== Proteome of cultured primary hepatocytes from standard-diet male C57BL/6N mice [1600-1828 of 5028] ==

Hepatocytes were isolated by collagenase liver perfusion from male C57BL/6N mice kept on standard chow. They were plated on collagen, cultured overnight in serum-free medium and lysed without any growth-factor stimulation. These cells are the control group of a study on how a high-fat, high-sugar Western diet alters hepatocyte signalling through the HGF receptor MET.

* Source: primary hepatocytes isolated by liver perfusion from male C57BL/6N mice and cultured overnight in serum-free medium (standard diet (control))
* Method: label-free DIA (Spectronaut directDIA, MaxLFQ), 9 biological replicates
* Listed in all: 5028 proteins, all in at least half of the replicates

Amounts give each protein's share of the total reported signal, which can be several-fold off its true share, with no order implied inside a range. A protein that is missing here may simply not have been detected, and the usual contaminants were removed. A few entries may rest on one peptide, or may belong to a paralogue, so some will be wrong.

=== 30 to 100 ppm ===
* A1cf
* Abcb10
* Abcc6
* Acad10
* Acbd3
* Acnat1
* Acot8
* Acot9
* Acsl4
* Acss3
* Actr1b
* Adsl
* Agk
* Akr1e2
* Alg5
* Anpep
* Ap1s1
* Apob
* Apol9a
* Arfgap2
* Arpc1a
* Arpp19
* Atg7
* Atp6v1h
* Azgp1
* Btd
* Bub3
* Cacybp
* Cavin1
* Ccdc47
* Ccdc51
* Cdk5rap3
* Chmp2a
* Chmp3
* Chpt1
* Cops3
* Cops4
* Cops5
* Cops6
* Cops7a
* Cops8
* Coro1c
* Crat
* Crk
* Cryl1
* Cryzl2
* Csde1
* Cse1l
* Ctps1
* Cyfip1
* Cyp2c67
* Czib
* Dazap1
* Dcaf8
* Dcakd
* Ddx17
* Dhcr24
* Dhodh
* Dhrs11
* Dhx15
* Dnajc13
* Drg1
* Dusp3
* Dync1li1
* Ecpas
* Ehd1
* Eif1a
* Eif2b2
* Eif2b3
* Eif2b4
* Eif2b5
* Eif3m
* Emc2
* Emc4
* Enpep
* Esrp2
* Etfrf1
* Exoc5
* Fam136a
* Fam210a
* Fcsk
* Fermt2
* Fkbp5
* Fubp1
* G3bp2
* Gm5478
* Gmppa
* Gna11
* Gnai2
* Gnas
* H3-5/H3c1/H3c2/…
* Hacd2
* Hgs
* Htra2
* Hykk
* Icam1
* Ifitm3
* Igtp
* Impdh2
* Itih4
* Khdrbs1
* Kif13b
* Kng1
* Kpna4
* Lamp1
* Lpgat1
* Lrpap1
* Lyrm4
* Map2k1
* Map2k2
* Mapre3
* Mia2
* Micos13
* Mmab
* Mrpl1
* Mrpl11
* Mrpl17
* Mrpl21
* Mrpl38
* Mrpl4
* Mrpl46
* Mrpl47
* Mrps16
* Mrps17
* Mrps28
* Mrps5
* Msmo1
* Mtap
* Myl6
* Myo1c
* Naglu
* Nags
* Nat8
* Nat8f5
* Nceh1
* Ndufaf3
* Ndufaf4
* Nedd4
* Nfs1
* Nif3l1
* Nln
* Nme3
* Npepl1
* Nploc4
* Npm3
* Nsun2
* Nudt21
* Oasl1
* Opa1
* Osbpl1a
* Ostf1
* Pabpn1
* Pak2
* Pcnp
* Pcyt1a
* Pdcd6
* Pde1c
* Pir
* Pitrm1
* Plaa
* Pnpt1
* Pon2
* Ppm1a
* Ppp2r2a
* Prkar2a
* Prmt1
* Prpf19
* Psmd9
* Psme3
* Ptpa
* Rab9a
* Rabggta
* Rad23b
* Rangap1
* Rbpms2
* Rdh9
* Rhot1
* Ruvbl1
* Ruvbl2
* Sae1
* Samhd1
* Scrn3
* Sec23ip
* Selenof
* Sepsecs
* Serbp1
* Serpina1e
* Serpinc1
* Serpinf2
* Sf1
* Sf3b3
* Slc22a18
* Slc25a21
* Slc25a4
* Snrpa
* Snx12
* Sptbn2
* Ssbp1
* Ssrp1
* Stard5
* Strap
* Sugt1
* Surf1
* Tbca
* Tcirg1
* Tfam
* Tln1
* Tm7sf2
* Tmbim6
* Tmed4
* Tmem109
* Tmem19
* Tmlhe
* Tmod3
* Tmx2
* Top1
* Tpm1
* Tsn
* Tspo
* U2af1
* Ube2i
* Ufm1
* Vps25
* Vps29
* Wdpcp
* Xpnpep1
* Xpnpep3
* Xpo1
* Zmpste24